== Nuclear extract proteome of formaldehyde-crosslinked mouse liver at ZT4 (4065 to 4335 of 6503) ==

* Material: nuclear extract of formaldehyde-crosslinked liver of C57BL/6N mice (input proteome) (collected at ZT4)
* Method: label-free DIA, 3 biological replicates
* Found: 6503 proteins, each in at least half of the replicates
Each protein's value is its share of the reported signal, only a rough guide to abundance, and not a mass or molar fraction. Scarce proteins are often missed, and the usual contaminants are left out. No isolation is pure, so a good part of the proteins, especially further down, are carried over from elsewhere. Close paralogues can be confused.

Gene	Share (ppm)	Found in	Annotated in
Igfals	13	3/3	secreted and extracellular space
Bag4	13	3/3	cytoplasm
Bin2	13	3/3	cytoplasm and cell projection
Fbln1	13	3/3	secreted and extracellular space
Dcun1d2	13	3/3	cytoplasm and nucleus
Thoc3	13	3/3	nucleus
Nox4	13	2/3	cytoplasm and endoplasmic reticulum
Nudt4	13	3/3	cytoplasm
Specc1l	12	3/3	cytoplasm and cytoskeleton
Ppt1	12	3/3	lysosome and secreted
Tbc1d5	12	3/3	endosome membrane and cytoplasmic vesicle
Sdhd	12	3/3	mitochondrion
Gss	12	3/3	
Cbfb	12	3/3	nucleus
Nol6	12	3/3	nucleus and nucleolus
Casc3	12	3/3	cytoplasm and perinuclear region
Uevld	12	3/3	
Rras2	12	3/3	cell membrane and Golgi
Ascc1	12	3/3	nucleus
Actr10	12	3/3	cytoplasm and cytoskeleton
Sh3bgrl	12	3/3	cytoplasm and cytosol
Bcr	12	3/3	postsynaptic density and cell projection
Dennd4c	12	3/3	cytoplasmic vesicle membrane and cell membrane
Pik3r4	12	3/3	late endosome and cytoplasmic vesicle
Synrg	12	3/3	cytoplasm and cytosol
Cyrib	12	3/3	membrane and mitochondrion
Mlf2	12	3/3	cytoplasm and nucleus
Usp15	12	3/3	cytoplasm and nucleus
Med25	12	3/3	nucleus
Unc119b	12	3/3	cell projection and cilium
Arhgap5	12	3/3	cytoplasm and cell membrane
Clk3	12	3/3	nucleus and cytoplasm
Lemd3	12	3/3	nucleus
Lsm2	12	3/3	nucleus
Cog3	12	3/3	Golgi
Eef1a2	12	2/3	endoplasmic reticulum
Ralgapa2	12	3/3	cytoplasm
Arl8b	12	3/3	late endosome membrane and lysosome
Pafah2	12	3/3	cytoplasm and membrane
Eml2	12	3/3	cytoplasm and cytoskeleton
Stat5a	12	3/3	cytoplasm and nucleus
Smoc1	12	3/3	secreted and extracellular space
Pigk	12	3/3	endoplasmic reticulum
Trim2	12	3/3	cytoplasm
Psme3ip1	12	3/3	nucleus
Sae1	12	3/3	nucleus
Myo5b	12	3/3	cytoplasm
Stk11ip	12	3/3	cytoplasm
Agmo	12	3/3	endoplasmic reticulum
Ccdc97	12	3/3	nucleus
Asah1	12	3/3	lysosome and secreted
Arhgap21	12	3/3	Golgi and cell junction
Kdm3b	12	3/3	nucleus
Pnpla6	12	3/3	endoplasmic reticulum
Pisd	12	3/3	mitochondrion and cytoplasm
Etv6	12	3/3	nucleus
Fbln2	12	2/3	secreted and extracellular space
Armt1	12	3/3	
Rasa3	12	3/3	
Pum3	12	3/3	nucleus and nucleolus
Arhgap42	12	3/3	
Acap2	12	3/3	endosome membrane and cell membrane
Gtpbp8	12	3/3	
Rnf31	12	3/3	cytoplasm
Brix1	12	3/3	nucleus and nucleolus
Tubg1	12	3/3	cytoplasm and cytoskeleton
Mtpap	12	3/3	cytoplasm and mitochondrion
Arhgef11	12	3/3	
Mtrf1l	12	3/3	mitochondrion
Hbq1b	12	2/3	
Casp6	12	3/3	cytoplasm and nucleus
Pacs2	12	3/3	endoplasmic reticulum and mitochondrion
Heatr5b	12	3/3	cytoplasm and perinuclear region
Uimc1	12	3/3	nucleus
Mafk	12	3/3	nucleus
Mpc1	12	3/3	mitochondrion
Emc9	12	3/3	endoplasmic reticulum
Slc16a7	12	3/3	cell membrane and cytoplasm
Mier1	12	3/3	nucleus
Washc5	12	3/3	cytoplasm and cytosol
Nrdc	12	3/3	mitochondrion and cell projection
Lims2	12	3/3	cell junction and focal adhesion
Lemd2	12	3/3	nucleus and cytoplasm
Dohh	12	3/3	
Ttc13	12	3/3	
Reep3	12	3/3	endoplasmic reticulum
Lamb2	12	3/3	secreted and extracellular space
Fcgr2	12	3/3	cell membrane and cytoplasm
Cpsf4	12	3/3	nucleus
Cavin3	12	3/3	cytoplasm and cytosol
Rsf1	12	3/3	
Neo1	12	3/3	cell membrane
Ddah2	12	3/3	cytoplasm and mitochondrion
Inpp5b	12	3/3	cytoplasm and cytosol
Rdh14	12	3/3	
Ing1	12	3/3	nucleus
Tia1	12	3/3	nucleus and cytoplasm
Lcmt1	12	3/3	
Cnot10	12	3/3	cytoplasm and nucleus
Rtf1	12	3/3	nucleus and nucleoplasm
Scyl1	12	3/3	cytoplasm and cytoskeleton
Use1	12	3/3	endoplasmic reticulum
Acp6	12	3/3	mitochondrion
Galnt2	12	3/3	Golgi and secreted
Ppp3ca	12	3/3	cytoplasm and cell membrane
Bop1	12	3/3	nucleus and nucleolus
Psmg3	12	3/3	
Mcm7	12	3/3	nucleus and chromosome
Trnt1	12	3/3	mitochondrion and cytoplasm
Jchain	12	3/3	secreted
Pea15	12	3/3	cytoplasm
Eml4	12	3/3	cytoplasm and cytoskeleton
Snta1	12	3/3	cell membrane and sarcolemma
Nsd3	12	3/3	nucleus and chromosome
Snx8	12	3/3	early endosome membrane
Tat	12	3/3	
Rab43	12	3/3	cytoplasmic vesicle and phagosome
Timmdc1	12	3/3	mitochondrion
Mmtag2	12	3/3	
Luzp1	12	3/3	cytoplasm and cytoskeleton
Carm1	12	3/3	nucleus and cytoplasm
Cobl	12	3/3	cell membrane and cytoplasm
Dusp12	12	3/3	nucleus and cytoplasm
Brap	12	3/3	cytoplasm
Babam2	12	3/3	cytoplasm and nucleus
Alkbh7	12	3/3	mitochondrion
Rasgrp2	12	3/3	cytoplasm and cytosol
Tbc1d22a	12	3/3	
Pdcd11	12	3/3	nucleus and nucleolus
Acot7	12	3/3	cytoplasm and cytosol
Ikbkg	12	3/3	cytoplasm and nucleus
Met	12	3/3	membrane
Znf706	12	3/3	cytoplasm and nucleus
Dnph1	12	3/3	cytoplasm and nucleus
Ocln	12	2/3	cell membrane and cell junction
Bche	12	3/3	secreted
Myl2	12	3/3	cytoplasm and myofibril
Plekhg3	12	3/3	cytoplasm and cytoskeleton
Kank3	12	3/3	
Pdcd2	12	3/3	nucleus
Syne1	12	3/3	nucleus and cytoplasm
Tacc1	12	3/3	cytoplasm and nucleus
Hras	12	3/3	cell membrane and Golgi
Clk4	12	3/3	nucleus
Tmf1	12	3/3	cytoplasm and nucleus
Tomm5	12	3/3	mitochondrion
Wwox	12	3/3	cytoplasm and nucleus
Mcm3ap	12	3/3	cytoplasm and nucleus
Esrp2	12	3/3	nucleus
Prrc2b	12	3/3	
Rin3	12	3/3	cytoplasm and cytoplasmic vesicle
Stx16	12	3/3	Golgi
Tymp	12	2/3	
Wdr73	12	3/3	cytoplasm and cytoskeleton
Pkp4	12	3/3	cell junction and desmosome
Nanp	12	3/3	
Stard4	12	3/3	
Hk1	12	3/3	mitochondrion and cytoplasm
Dennd5b	12	3/3	membrane
Pkn1	12	3/3	cytoplasm and nucleus
Gtf3c1	11	3/3	nucleus
Slc1a2	11	3/3	cell membrane
Gpaa1	11	3/3	endoplasmic reticulum
Samd9l	11	3/3	early endosome and mitochondrion
Pus1	11	3/3	nucleus and cytoplasm
Derpc	11	3/3	nucleus
Gnai3	11	3/3	cytoplasm and cell membrane
Hsbp1	11	2/3	nucleus
Znf512	11	3/3	nucleus
F13b	11	3/3	secreted
Aprt	11	3/3	cytoplasm
Tp53bp2	11	3/3	cytoplasm and perinuclear region
Edem3	11	3/3	endoplasmic reticulum
Ehmt1	11	3/3	nucleus and chromosome
Rheb	11	3/3	endomembrane system and lysosome
Vps13d	11	3/3	
Sun1	11	3/3	nucleus and cytoplasmic vesicle
Rabgap1	11	3/3	cytoplasm and cytosol
Mcmbp	11	3/3	nucleus
Q9CYS6	11	3/3	
Nucks1	11	3/3	nucleus and chromosome
App	11	3/3	cell membrane and membrane
Afg2b	11	3/3	cytoplasm and cytoskeleton
Kif3a	11	3/3	cytoplasm and cytoskeleton
Tnfaip8l1	11	3/3	cytoplasm
Dync1li2	11	3/3	cytoplasm and cytoskeleton
Man1a2	11	3/3	Golgi
Virma	11	3/3	nucleus and nucleoplasm
Rfc1	11	3/3	nucleus
Caskin2	11	3/3	cytoplasm
Pgap1	11	3/3	endoplasmic reticulum
Cep131	11	2/3	cytoplasm and cytoskeleton
Rhoc	11	3/3	cell membrane and cleavage furrow
Mertk	11	3/3	cell membrane
Lias	11	3/3	mitochondrion
Cdc123	11	3/3	cytoplasm
Tmem109	11	3/3	nucleus and endoplasmic reticulum
1110059E24Rik	11	3/3	
Ngef	11	3/3	cytoplasm and membrane
Ppp2r5d	11	3/3	
Il16	11	3/3	secreted and cytoplasm
Atp6v1h	11	3/3	cytoplasmic vesicle and clathrin-coated vesicle membrane
Hspa13	11	3/3	microsome and endoplasmic reticulum
Cwf19l2	11	3/3	
Me2	11	3/3	mitochondrion
Gpihbp1	11	3/3	apical cell membrane and basolateral cell membrane
Tent4b	11	3/3	nucleus and nucleolus
Znf276	11	3/3	nucleus and chromosome
Card14	11	2/3	cytoplasm
Sigmar1	11	3/3	nucleus and cytoplasmic vesicle
Ptpn23	11	3/3	nucleus and cytoplasm
Ppp1cc	11	3/3	cytoplasm and nucleus
Map4k5	11	3/3	cytoplasm
Gucy1b1	11	3/3	cytoplasm
Mlxipl	11	3/3	nucleus
Rrp12	11	3/3	nucleus and nucleolus
Exoc6b	11	3/3	
Q80WR5	11	3/3	nucleus
Gimap8	11	3/3	endoplasmic reticulum and Golgi
Tfb1m	11	3/3	mitochondrion
Pithd1	11	3/3	cytoplasm
Hdac2	11	3/3	nucleus and cytoplasm
Plcb3	11	3/3	cytoplasm and membrane
Borcs6	11	3/3	lysosome
Cp	11	3/3	secreted
Rock2	11	3/3	cytoplasm and cell membrane
Wtap	11	3/3	nucleus and nucleoplasm
Rnaseh2c	11	3/3	nucleus
Cwc27	11	3/3	nucleus
Wbp2	11	3/3	cytoplasm and nucleus
Cideb	11	3/3	lipid droplet and endoplasmic reticulum
Crnkl1	11	3/3	nucleus
Mterf2	11	3/3	mitochondrion
Trip6	11	3/3	cytoplasm and cytoskeleton
Arpin	11	3/3	cell projection and lamellipodium
Dysf	11	3/3	cell membrane and sarcolemma
Inppl1	11	3/3	cytoplasm and cytosol
Tom1l2	11	3/3	
Cnot11	11	3/3	cytoplasm and nucleus
Peak1	11	3/3	cytoplasm and cytoskeleton
Siglec1	11	3/3	cell membrane and secreted
Herc2	11	3/3	cytoplasm and cytoskeleton
Tor2a	11	3/3	endoplasmic reticulum
Wiz	11	3/3	nucleus
Nvl	11	3/3	nucleus and nucleolus
Fgd5	11	2/3	cytoplasm and cytoskeleton
Fnbp4	11	3/3	
Nars2	11	3/3	mitochondrion
Gbp9	11	3/3	
Uaca	11	3/3	nucleus and cytoplasm
Thtpa	11	2/3	cytoplasm
Ybx2	11	3/3	cytoplasm and nucleus
Axl	11	3/3	cell membrane
Wwtr1	11	3/3	nucleus and cytoplasm
Thbs1	11	3/3	secreted and cell surface
Nln	11	3/3	mitochondrion and cytoplasm
Clns1a	11	3/3	cytoplasm and cytosol
Ptpn12	11	3/3	cytoplasm and cell junction
Dcaf13	11	3/3	nucleus and nucleolus
Vps33b	11	3/3	late endosome membrane and lysosome
Cpne2	11	3/3	cytoplasm and nucleus
Mta1	11	3/3	nucleus and cytoplasm
Cdkn2c	11	3/3	
Dpm3	11	3/3	endoplasmic reticulum
Erg28	11	2/3	endoplasmic reticulum
RO60	11	2/3	cytoplasm
Hspa12b	11	3/3	
Myorg	11	3/3	nucleus and endoplasmic reticulum
Nsmce4a	11	3/3	
Mettl13	11	3/3	cytoplasm and nucleus
Uros	11	3/3	cytoplasm and cytosol